**Probable nitronate monooxygenase (fabK) in Clostridioides difficile**

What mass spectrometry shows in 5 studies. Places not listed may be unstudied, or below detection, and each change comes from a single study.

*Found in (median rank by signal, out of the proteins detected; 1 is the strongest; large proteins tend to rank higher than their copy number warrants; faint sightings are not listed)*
• cultured cells [#160 of 1600 (3 studies, 160 to 170)]
• cultured cells (Clostridioides difficile with Agathobacter rectalis) [#250 of 1700 (1 study)]
• spores [#390 of 1100 (1 study)]

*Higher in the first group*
• co-culture with Bifidobacterium longum (separated by transwell membrane, 10 h) vs monoculture — Clostridioides difficile ATCC 9689 cells grown in RCM medium in a transwell bottom chamber — 1.5× (n=4)